== uap1 – Probable UDP-N-acetylglucosamine pyrophosphorylase in Schizosaccharomyces pombe [O94617] ==

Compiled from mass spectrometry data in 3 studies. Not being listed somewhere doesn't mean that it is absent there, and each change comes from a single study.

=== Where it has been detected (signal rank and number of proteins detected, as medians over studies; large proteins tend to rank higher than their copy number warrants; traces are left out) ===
  cultured cells | #1700 of 3000 (2 studies, 1400 to 2100)

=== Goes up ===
  Schizosaccharomyces pombe whole-cell lysates | phosphate-free medium for 8 h vs before starvation | 1.5-fold
  Schizosaccharomyces pombe whole-cell lysates | phosphate-free medium for 12 h vs before starvation | 1.6-fold
  Schizosaccharomyces pombe whole-cell lysates | phosphate-free medium for 24 h vs before starvation | 1.7-fold